**TG 16:0_36:6**

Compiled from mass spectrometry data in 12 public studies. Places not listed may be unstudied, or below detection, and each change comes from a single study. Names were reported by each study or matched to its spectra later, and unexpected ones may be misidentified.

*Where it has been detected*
- blood plasma (Homo sapiens); 4 studies
- liver (Mus musculus); 2 studies
- blood serum (Homo sapiens); 1 study
- umbilical cord blood plasma (Homo sapiens); 1 study
- A549 cells (Homo sapiens); 1 study
- bone marrow-derived macrophages (Mus musculus); 1 study
- liver tumor (Mus musculus); 1 study
- blood plasma (Mus musculus); 1 study
- liver (Rattus norvegicus); 1 study

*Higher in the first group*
- long-chain triglyceride ketogenic diet vs control diet — plasma of mice bearing A375 human melanoma xenografts — 3.5x (n=11)
- LCT-MCT ketogenic diet vs control diet — plasma of mice bearing A375 human melanoma xenografts — 3.2x (n=10)
- long-chain triglyceride ketogenic diet vs control diet — plasma of mice bearing WM3000 human melanoma xenografts — 5x (n=12)
- LCT-MCT ketogenic diet vs control diet — plasma of mice bearing WM3000 human melanoma xenografts — 4.2x (n=12)
- long-chain triglyceride ketogenic diet vs control diet — plasma of mice bearing WM47 human melanoma xenografts — 1.8x (n=7)
- TLR3 ligand (48 h) vs no ligand, both preloaded with acetylated LDL — bone marrow-derived macrophages from male C57BL/6J mice — 3.5x (n=4)
- TLR4 ligand (48 h) vs no ligand, both preloaded with acetylated LDL — bone marrow-derived macrophages from male C57BL/6J mice — 7x (n=4)
- TLR7 ligand (48 h) vs no ligand, both preloaded with acetylated LDL — bone marrow-derived macrophages from male C57BL/6J mice — 4.9x (n=4)
- TLR3 ligand (24 h) vs untreated — bone marrow-derived macrophages differentiated in culture from C57BL/6J mice — 2.4x (n=4)
- TLR4 ligand (24 h) vs untreated — bone marrow-derived macrophages differentiated in culture from C57BL/6J mice — 2.5x (n=4)
- TLR4 ligand (48 h) vs untreated — bone marrow-derived macrophages differentiated in culture from C57BL/6J mice — quantified only in TLR4 48 h (n=4)
- TLR4 ligand vs untreated — bone marrow-derived macrophages from C57BL/6J mice, wild-type — quantified only in TLR4 (n=4)
- high fat diet vs control diet, both PBS injected — liver of adult male C57BL/6N mice — 3.7x (n=4)

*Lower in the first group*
- chronic 10% CCl4 vs olive oil control — liver of adult male mice — 3.3x (n=6)
- acute 1% CCl4 vs olive oil control — liver of adult male mice — 2.3x (n=6)
- acute 5% CCl4 vs olive oil control — liver of adult male mice — 2x (n=6)